Zea mays ADP,ATP carrier protein 1, mitochondrial (ANT1) [P04709]

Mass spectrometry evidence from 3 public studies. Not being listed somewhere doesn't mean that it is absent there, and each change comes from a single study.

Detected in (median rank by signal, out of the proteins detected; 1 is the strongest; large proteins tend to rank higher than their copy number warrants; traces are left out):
root: rank 36 of 1600 (2 studies, 27 to 44)
embryo: rank 730 of 1700 (1 study)

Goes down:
mature zygotic embryos of maize Tuxpeño VS-535 vs immature zygotic embryos of maize Tuxpeño VS-535; mature embryo vs immature embryo: quantified only in Immature embryo (n=3)